Cers3 Ceramide synthase 3, Mus musculus

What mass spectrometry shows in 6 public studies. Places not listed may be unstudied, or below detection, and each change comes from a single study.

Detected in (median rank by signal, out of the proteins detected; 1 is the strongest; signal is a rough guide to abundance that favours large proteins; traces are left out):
- round spermatids — rank 1500 of 7000 (1 study)
- testis — rank 1900 of 5900 (3 studies, 1900 to 2900)
- saliva — rank 1400 of 2700 (1 study)

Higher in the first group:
- imiquimod with vehicle gel vs vehicle gel only [back skin of adult mice]: 4.9x (n=6)
- zygotene vs leptotene spermatocytes [sorted male germ cells from mouse testis]: 8x (n=3)
- early pachytene vs zygotene spermatocytes [sorted male germ cells from mouse testis]: 8.2x (n=3)